== OSTC, Oligosaccharyltransferase complex subunit OSTC, Gallus gallus ==

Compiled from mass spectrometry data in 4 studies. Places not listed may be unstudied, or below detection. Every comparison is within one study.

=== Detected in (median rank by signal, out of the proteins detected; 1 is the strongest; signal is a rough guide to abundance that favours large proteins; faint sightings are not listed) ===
• liver — rank 1000 of 5300 (1 study)
• DT40 cells — rank 1600 of 4100 (1 study)
• brain — rank 2500 of 6300 (1 study)
• midbrain — rank 3400 of 5800 (1 study)